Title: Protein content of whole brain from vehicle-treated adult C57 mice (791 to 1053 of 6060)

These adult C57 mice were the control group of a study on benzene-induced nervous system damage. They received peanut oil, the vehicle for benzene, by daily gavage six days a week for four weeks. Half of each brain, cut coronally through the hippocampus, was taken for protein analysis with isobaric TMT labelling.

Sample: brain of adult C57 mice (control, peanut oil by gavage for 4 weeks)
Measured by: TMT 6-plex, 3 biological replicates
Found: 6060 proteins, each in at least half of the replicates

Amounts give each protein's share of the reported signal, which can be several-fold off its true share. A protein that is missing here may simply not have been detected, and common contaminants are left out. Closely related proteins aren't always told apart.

rank	gene	accession	description	share (%)
791	Hapln1	Q9QUP5	Hyaluronan and proteoglycan link protein 1	0.032
792	Nucb1	Q02819	Nucleobindin-1	0.032
793	Ddx1	Q91VR5	ATP-dependent RNA helicase DDX1	0.032
794	Ctnna1	P26231	Catenin alpha-1	0.032
795	Gna13	P27601	Guanine nucleotide-binding protein subunit alpha-13	0.032
796	Serpinb6	Q60854	Serpin B6	0.032
797	Eif3l	Q8QZY1	Eukaryotic translation initiation factor 3 subunit L	0.032
798	Oplah	Q8K010	5-oxoprolinase	0.032
799	Rps4x	P62702	Small ribosomal subunit protein eS4	0.032
800	Nckipsd	Q9ESJ4	NCK-interacting protein with SH3 domain	0.032
801	Fabp5	Q05816	Fatty acid-binding protein 5	0.032
802	Psmd1	Q3TXS7	26S proteasome non-ATPase regulatory subunit 1	0.032
803	Psip1	Q99JF8	PC4 and SFRS1-interacting protein	0.031
804	Pck2	Q8BH04	Phosphoenolpyruvate carboxykinase [GTP], mitochondrial	0.031
805	Sfxn3	Q91V61	Sideroflexin-3	0.031
806	Sfxn5	Q925N0	Sideroflexin-5	0.031
807	Ndufb9	Q9CQJ8	NADH dehydrogenase [ubiquinone] 1 beta subcomplex subunit 9	0.031
808	Pccb	Q99MN9	Propionyl-CoA carboxylase beta chain, mitochondrial	0.031
809	Golga3	P55937	Golgin subfamily A member 3	0.031
810	Api5	O35841	Apoptosis inhibitor 5	0.031
811	Dlgap3	Q6PFD5	Disks large-associated protein 3	0.031
812	Ppp3cb	P48453	Serine/threonine-protein phosphatase 2B catalytic subunit beta isoform	0.031
813	Cfl2	P45591	Cofilin-2	0.031
814	Ssb	P32067	Lupus La protein homolog	0.031
815	Psmc6	P62334	26S proteasome regulatory subunit 10B	0.031
816	Macroh2a1	Q9QZQ8	Core histone macro-H2A.1	0.031
817	Psma4	Q9R1P0	Proteasome subunit alpha type-4	0.031
818	Rbmxl1	Q91VM5	RNA binding motif protein, X-linked-like-1	0.031
819	Aco1	P28271	Cytoplasmic aconitate hydratase	0.031
820	Necap1	Q9CR95	Adaptin ear-binding coat-associated protein 1	0.031
821	Spr	Q64105	Sepiapterin reductase	0.031
822	Appl1	Q8K3H0	DCC-interacting protein 13-alpha	0.031
823	Ide	Q9JHR7	Insulin-degrading enzyme	0.031
824	Wdr37	Q8CBE3	WD repeat-containing protein 37	0.031
825	Rpl7	P14148	Large ribosomal subunit protein uL30	0.031
826	Ablim2	Q8BL65	Actin-binding LIM protein 2	0.031
827	Adcy5	P84309	Adenylate cyclase type 5	0.031
828	Arhgap44	Q5SSM3	Rho GTPase-activating protein 44	0.031
829	Kif3b	Q61771	Kinesin-like protein KIF3B	0.031
830	Cacna1e	Q61290	Voltage-dependent R-type calcium channel subunit alpha-1E	0.031
831	Bcr	Q6PAJ1	Breakpoint cluster region protein	0.031
832	Ptpn23	Q6PB44	Tyrosine-protein phosphatase non-receptor type 23	0.031
833	Iqgap2	Q3UQ44	Ras GTPase-activating-like protein IQGAP2	0.031
834	Rack1	P68040	Small ribosomal subunit protein RACK1	0.031
835	Kcnab2	P62482	Voltage-gated potassium channel subunit beta-2	0.031
836	Lama2	Q60675	Laminin subunit alpha-2	0.031
837	Ptms	Q9D0J8	Parathymosin	0.031
838	Flot2	Q60634	Flotillin-2	0.031
839	Auh	Q9JLZ3	Methylglutaconyl-CoA hydratase, mitochondrial	0.031
840	Prodh	Q9WU79	Proline dehydrogenase 1, mitochondrial	0.031
841	Hbb-b1/Hbb-b2	P02088	Hemoglobin subunit beta-1	0.031
842	Skt	A2AQ25	Sickle tail protein	0.031
843	Slc1a3	P56564	Excitatory amino acid transporter 1	0.031
844	Specc1	Q5SXY1	Cytospin-B	0.031
845	Ndufv2	Q9D6J6	NADH dehydrogenase [ubiquinone] flavoprotein 2, mitochondrial	0.031
846	Lztfl1	Q9JHQ5	Leucine zipper transcription factor-like protein 1	0.03
847	Gcn1	E9PVA8	Stalled ribosome sensor GCN1	0.03
848	Map2k1	P31938	Dual specificity mitogen-activated protein kinase kinase 1	0.03
849	Hgs	Q99LI8	Hepatocyte growth factor-regulated tyrosine kinase substrate	0.03
850	Prrc2c	Q3TLH4	Protein PRRC2C	0.03
851	Rab11b/Rab11a	P46638	Ras-related protein Rab-11B	0.03
852	Cpe	Q00493	Carboxypeptidase E	0.03
853	Dmd	P11531	Dystrophin	0.03
854	Rabgap1	A2AWA9	Rab GTPase-activating protein 1	0.03
855	Ndufb5	Q9CQH3	NADH dehydrogenase [ubiquinone] 1 beta subcomplex subunit 5, mitochondrial	0.03
856	Etfdh	Q921G7	Electron transfer flavoprotein-ubiquinone oxidoreductase, mitochondrial	0.03
857	Rtcb	Q99LF4	RNA-splicing ligase RtcB homolog	0.03
858	Pcmt1	P23506	Protein-L-isoaspartate(D-aspartate) O-methyltransferase	0.03
859	Cyld	Q80TQ2	Ubiquitin carboxyl-terminal hydrolase CYLD	0.03
860	Skp1	Q9WTX5	S-phase kinase-associated protein 1	0.03
861	Cnrip1	Q5M8N0	CB1 cannabinoid receptor-interacting protein 1	0.03
862	Psma1	Q9R1P4	Proteasome subunit alpha type-1	0.03
863	Myef2	Q8C854	Myelin expression factor 2	0.03
864	Daam1	Q8BPM0	Disheveled-associated activator of morphogenesis 1	0.03
865	Sec23a	Q01405	Protein transport protein Sec23A	0.03
866	Ruvbl2	Q9WTM5	RuvB-like 2	0.03
867	Clstn1	Q9EPL2	Calsyntenin-1	0.03
868	Chgb	P16014	Secretogranin-1	0.03
869	Pitpnm2	Q6ZPQ6	Membrane-associated phosphatidylinositol transfer protein 2	0.03
870	Mapre2	Q8R001	Microtubule-associated protein RP/EB family member 2	0.03
871	Dock9	Q8BIK4	Dedicator of cytokinesis protein 9	0.03
872	Fbxo41	Q6NS60	F-box only protein 41	0.03
873	Naa15	Q80UM3	N-alpha-acetyltransferase 15, NatA auxiliary subunit	0.03
874	Mmut	P16332	Methylmalonyl-CoA mutase, mitochondrial	0.03
875	Psma2	P49722	Proteasome subunit alpha type-2	0.03
876	Tjp2	Q9Z0U1	Tight junction protein 2	0.029
877	Uggt1	Q6P5E4	UDP-glucose:glycoprotein glucosyltransferase 1	0.029
878	Psmb5	O55234	Proteasome subunit beta type-5	0.029
879	Dstn	Q9R0P5	Destrin	0.029
880	Camk4	P08414	Calcium/calmodulin-dependent protein kinase type IV	0.029
881	Gk	Q64516	Glycerol kinase	0.029
882	Hnrnph1	O35737	Heterogeneous nuclear ribonucleoprotein H	0.029
883	Cnot1	Q6ZQ08	CCR4-NOT transcription complex subunit 1	0.029
884	Snx2	Q9CWK8	Sorting nexin-2	0.029
885	Cacna1a	P97445	Voltage-dependent P/Q-type calcium channel subunit alpha-1A	0.029
886	Grm2	Q14BI2	Metabotropic glutamate receptor 2	0.029
887	Adgrl1	Q80TR1	Adhesion G protein-coupled receptor L1	0.029
888	Trim28	Q62318	Transcription intermediary factor 1-beta	0.029
889	Pitpnm1	O35954	Membrane-associated phosphatidylinositol transfer protein 1	0.029
890	Psmd2	Q8VDM4	26S proteasome non-ATPase regulatory subunit 2	0.029
891	Rcn2	Q8BP92	Reticulocalbin-2	0.029
892	Fubp1	Q91WJ8	Far upstream element-binding protein 1	0.029
893	Cul5	Q9D5V5	Cullin-5	0.029
894	Efr3b	Q6ZQ18	Protein EFR3 homolog B	0.029
895	Sgip1	Q8VD37	SH3-containing GRB2-like protein 3-interacting protein 1	0.029
896	Fkbp8	O35465	Peptidyl-prolyl cis-trans isomerase FKBP8	0.029
897	Sacs	Q9JLC8	Sacsin	0.029
898	Iqsec2	Q5DU25	IQ motif and SEC7 domain-containing protein 2	0.029
899	Vapa	Q9WV55	Vesicle-associated membrane protein-associated protein A	0.029
900	Tfam	P40630	Transcription factor A, mitochondrial	0.029
901	Ap1b1	O35643	AP-1 complex subunit beta-1	0.029
902	Calu	O35887	Calumenin	0.029
903	Dnaja1	P63037	DnaJ homolog subfamily A member 1	0.029
904	Tppp3	Q9CRB6	Tubulin polymerization-promoting protein family member 3	0.029
905	Mars1	Q68FL6	Methionine--tRNA ligase, cytoplasmic	0.029
906	Pspc1	Q8R326	Paraspeckle component 1	0.029
907	Rab14	Q91V41	Ras-related protein Rab-14	0.029
908	Igsf8	Q8R366	Immunoglobulin superfamily member 8	0.029
909	Rap2b	P61226	Ras-related protein Rap-2b	0.029
910	Srgap2	Q91Z67	SLIT-ROBO Rho GTPase-activating protein 2	0.029
911	Dhx15	O35286	ATP-dependent RNA helicase DHX15	0.029
912	Plaa	P27612	Phospholipase A-2-activating protein	0.029
913	Vgf	Q0VGU4	Neurosecretory protein VGF	0.029
914	Diaph1	O08808	Protein diaphanous homolog 1	0.029
915	Hras	Q61411	GTPase HRas	0.029
916	Farsb	Q9WUA2	Phenylalanine--tRNA ligase beta subunit	0.028
917	Prdx6	O08709	Peroxiredoxin-6	0.028
918	Rhoa	Q9QUI0	Transforming protein RhoA	0.028
919	Prkar1a	Q9DBC7	cAMP-dependent protein kinase type I-alpha regulatory subunit	0.028
920	Igkc	P01837	Immunoglobulin kappa constant	0.028
921	Rpl6	P47911	Large ribosomal subunit protein eL6	0.028
922	Cct6a	P80317	T-complex protein 1 subunit zeta	0.028
923	Atp1b2	P14231	Sodium/potassium-transporting ATPase subunit beta-2	0.028
924	Dync1li2	Q6PDL0	Cytoplasmic dynein 1 light intermediate chain 2	0.028
925	Cpne4	Q8BLR2	Copine-4	0.028
926	Serbp1	Q9CY58	SERPINE1 mRNA-binding protein 1	0.028
927	Ndufa12	Q7TMF3	NADH dehydrogenase [ubiquinone] 1 alpha subcomplex subunit 12	0.028
928	Nipsnap1	O55125	Protein NipSnap homolog 1	0.028
929	Grb2	Q60631	Growth factor receptor-bound protein 2	0.028
930	Setd7	Q8VHL1	Histone-lysine N-methyltransferase SETD7	0.028
931	Washc2	Q6PGL7	WASH complex subunit 2	0.028
932	Eftud2	O08810	116 kDa U5 small nuclear ribonucleoprotein component	0.028
933	Eif5	P59325	Eukaryotic translation initiation factor 5	0.028
934	Trap1	Q9CQN1	Heat shock protein 75 kDa, mitochondrial	0.028
935	Kbtbd11	Q8BNW9	Kelch repeat and BTB domain-containing protein 11	0.028
936	Scamp1	Q8K021	Secretory carrier-associated membrane protein 1	0.028
937	Ctbp1	O88712	C-terminal-binding protein 1	0.028
938	Pakap	O54931	PALM2-AKAP2 fusion protein	0.028
939	Ube2m	P61082	NEDD8-conjugating enzyme Ubc12	0.028
940	Ppp3r1	Q63810	Calcineurin subunit B type 1	0.028
941	Mprip	P97434	Myosin phosphatase Rho-interacting protein	0.028
942	Pip4k2c	Q91XU3	Phosphatidylinositol 5-phosphate 4-kinase type-2 gamma	0.028
943	Atp6v1g2	Q9WTT4	V-type proton ATPase subunit G 2	0.028
944	Rasgrf1	P27671	Ras-specific guanine nucleotide-releasing factor 1	0.028
945	Ak3	Q9WTP7	GTP:AMP phosphotransferase AK3, mitochondrial	0.028
946	Acin1	Q9JIX8	Apoptotic chromatin condensation inducer in the nucleus	0.028
947	Coro1b	Q9WUM3	Coronin-1B	0.028
948	Slc17a6	Q8BLE7	Vesicular glutamate transporter 2	0.028
949	Pfn1	P62962	Profilin-1	0.028
950	Tpm4	Q6IRU2	Tropomyosin alpha-4 chain	0.028
951	Me3	Q8BMF3	NADP-dependent malic enzyme, mitochondrial	0.028
952	Hmgb1	P63158	High mobility group protein B1	0.028
953	Pip4k2b	Q80XI4	Phosphatidylinositol 5-phosphate 4-kinase type-2 beta	0.028
954	Chchd3	Q9CRB9	MICOS complex subunit Mic19	0.028
955	Rbm14	Q8C2Q3	RNA-binding protein 14	0.028
956	Tom1l2	Q5SRX1	TOM1-like protein 2	0.028
957	Mccc1	Q99MR8	Methylcrotonoyl-CoA carboxylase subunit alpha, mitochondrial	0.028
958	Grm3	Q9QYS2	Metabotropic glutamate receptor 3	0.028
959	Tars1	Q9D0R2	Threonine--tRNA ligase 1, cytoplasmic	0.028
960	Ctnnd1	P30999	Catenin delta-1	0.028
961	Ccdc88a	Q5SNZ0	Girdin	0.028
962	Ugp2	Q91ZJ5	UTP--glucose-1-phosphate uridylyltransferase	0.027
963	Atp5pf	P97450	ATP synthase peripheral stalk subunit F6, mitochondrial	0.027
964	Atxn2l	Q7TQH0	Ataxin-2-like protein	0.027
965	Hip1	Q8VD75	Huntingtin-interacting protein 1	0.027
966	Dlgap1	Q9D415	Disks large-associated protein 1	0.027
967	Dlg1	Q811D0	Disks large homolog 1	0.027
968	H1-4	P43274	Histone H1.4	0.027
969	Mia3	Q8BI84	Transport and Golgi organization protein 1 homolog	0.027
970	Smc1a	Q9CU62	Structural maintenance of chromosomes protein 1A	0.027
971	Ivd	Q9JHI5	Isovaleryl-CoA dehydrogenase, mitochondrial	0.027
972	Fsd1	Q7TPM6	Fibronectin type III and SPRY domain-containing protein 1	0.027
973	Psma5	Q9Z2U1	Proteasome subunit alpha type-5	0.027
974	Grm1	P97772	Metabotropic glutamate receptor 1	0.027
975	Crip2	Q9DCT8	Cysteine-rich protein 2	0.027
976	Tp53bp1	P70399	TP53-binding protein 1	0.027
977	Olfm1	O88998	Noelin	0.027
978	Dgki	D3YWQ0	Diacylglycerol kinase iota	0.027
979	Ndufs7	Q9DC70	NADH dehydrogenase [ubiquinone] iron-sulfur protein 7, mitochondrial	0.027
980	Cplx1	P63040	Complexin-1	0.027
981	Sorbs2	Q3UTJ2	Sorbin and SH3 domain-containing protein 2	0.027
982	Numbl	O08919	Numb-like protein	0.027
983	Gnas	P63094	Guanine nucleotide-binding protein G(s) subunit alpha isoforms short	0.027
984	Cacna2d3	Q9Z1L5	Voltage-dependent calcium channel subunit alpha-2/delta-3	0.027
985	Wasf1	Q8R5H6	Actin-binding protein WASF1	0.027
986	Sae1	Q9R1T2	SUMO-activating enzyme subunit 1	0.027
987	Taok1	Q5F2E8	Serine/threonine-protein kinase TAO1	0.027
988	Actr2	P61161	Actin-related protein 2	0.027
989	Chl1	P70232	Neural cell adhesion molecule L1-like protein	0.027
990	Erlin2	Q8BFZ9	Erlin-2	0.027
991	Cul4b	A2A432	Cullin-4B	0.027
992	Arhgef7	Q9ES28	Rho guanine nucleotide exchange factor 7	0.027
993	Arhgap1	Q5FWK3	Rho GTPase-activating protein 1	0.027
994	Relch	Q148V7	RAB11-binding protein RELCH	0.027
995	Ajm1	A2AJA9	Apical junction component 1 homolog	0.027
996	Gng13	Q9JMF3	Guanine nucleotide-binding protein G(I)/G(S)/G(O) subunit gamma-13	0.027
997	Nup93	Q8BJ71	Nuclear pore complex protein Nup93	0.027
998	Dync1i2	O88487	Cytoplasmic dynein 1 intermediate chain 2	0.027
999	Wdr44	Q6NVE8	WD repeat-containing protein 44	0.027
1000	Exoc1	Q8R3S6	Exocyst complex component 1	0.027
1001	Agrn	A2ASQ1	Agrin	0.027
1002	Git1	Q68FF6	ARF GTPase-activating protein GIT1	0.027
1003	Rab1b	Q9D1G1	Ras-related protein Rab-1B	0.027
1004	Idh3g	P70404	Isocitrate dehydrogenase [NAD] subunit gamma 1, mitochondrial	0.027
1005	Chchd6	Q91VN4	MICOS complex subunit Mic25	0.027
1006	Smarcc2	Q6PDG5	SWI/SNF complex subunit SMARCC2	0.027
1007	Mapk8ip3	Q9ESN9	C-Jun-amino-terminal kinase-interacting protein 3	0.027
1008	Nherf1	P70441	Na(+)/H(+) exchange regulatory cofactor NHE-RF1	0.027
1009	Apoa1	Q00623	Apolipoprotein A-I	0.027
1010	Bclaf1	Q8K019	Bcl-2-associated transcription factor 1	0.027
1011	Pacsin2	Q9WVE8	Protein kinase C and casein kinase substrate in neurons protein 2	0.027
1012	Exoc4	O35382	Exocyst complex component 4	0.027
1013	Rplp0	P14869	Large ribosomal subunit protein uL10	0.027
1014	G6pdx	Q00612	Glucose-6-phosphate 1-dehydrogenase X	0.027
1015	Pa2g4	P50580	Proliferation-associated protein 2G4	0.027
1016	Snx6	Q6P8X1	Sorting nexin-6	0.027
1017	Ppa2	Q91VM9	Inorganic pyrophosphatase 2, mitochondrial	0.027
1018	Ddx17	Q501J6	Probable ATP-dependent RNA helicase DDX17	0.027
1019	Kctd16	Q5DTY9	BTB/POZ domain-containing protein KCTD16	0.027
1020	Hadh	Q61425	Hydroxyacyl-coenzyme A dehydrogenase, mitochondrial	0.027
1021	Glrx3	Q9CQM9	Glutaredoxin-3	0.027
1022	Dgkb	Q6NS52	Diacylglycerol kinase beta	0.026
1023	Fkbp4	P30416	Peptidyl-prolyl cis-trans isomerase FKBP4	0.026
1024	Tanc2	A2A690	Protein TANC2	0.026
1025	Astn1	Q61137	Astrotactin-1	0.026
1026	Acot13	Q9CQR4	Acyl-coenzyme A thioesterase 13	0.026
1027	Adgrb1	Q3UHD1	Adhesion G protein-coupled receptor B1	0.026
1028	Calcoco1	Q8CGU1	Calcium-binding and coiled-coil domain-containing protein 1	0.026
1029	Ndufa13	Q9ERS2	NADH dehydrogenase [ubiquinone] 1 alpha subcomplex subunit 13	0.026
1030	Gart	Q64737	Trifunctional purine biosynthetic protein adenosine-3	0.026
1031	Gcc2	Q8CHG3	GRIP and coiled-coil domain-containing protein 2	0.026
1032	Dock3	Q8CIQ7	Dedicator of cytokinesis protein 3	0.026
1033	Sf3b3	Q921M3	Splicing factor 3B subunit 3	0.026
1034	Myl6	Q60605	Myosin light polypeptide 6	0.026
1035	Brsk2	Q69Z98	Serine/threonine-protein kinase BRSK2	0.026
1036	Dlgap4	B1AZP2	Disks large-associated protein 4	0.026
1037	Hdgf	P51859	Hepatoma-derived growth factor	0.026
1038	Hnrnpdl	Q9Z130	Heterogeneous nuclear ribonucleoprotein D-like	0.026
1039	Ruvbl1	P60122	RuvB-like 1	0.026
1040	Srrm2	Q8BTI8	Serine/arginine repetitive matrix protein 2	0.026
1041	Camk2d	Q6PHZ2	Calcium/calmodulin-dependent protein kinase type II subunit delta	0.026
1042	Rpl5	P47962	Large ribosomal subunit protein uL18	0.026
1043	Dbi	P31786	Acyl-CoA-binding protein	0.026
1044	Vps50	Q8CI71	Syndetin	0.026
1045	Lrpap1	P55302	Alpha-2-macroglobulin receptor-associated protein	0.026
1046	Ndufa7	Q9Z1P6	NADH dehydrogenase [ubiquinone] 1 alpha subcomplex subunit 7	0.026
1047	Top2b	Q64511	DNA topoisomerase 2-beta	0.026
1048	Abcb8	Q9CXJ4	Mitochondrial potassium channel ATP-binding subunit	0.026
1049	Rps2	P25444	Small ribosomal subunit protein uS5	0.026
1050	Rnpep	Q8VCT3	Aminopeptidase B	0.026
1051	Cul1	Q9WTX6	Cullin-1	0.026
1052	Hars1	Q61035	Histidine--tRNA ligase, cytoplasmic	0.026
1053	Vcam1	P29533	Vascular cell adhesion protein 1	0.026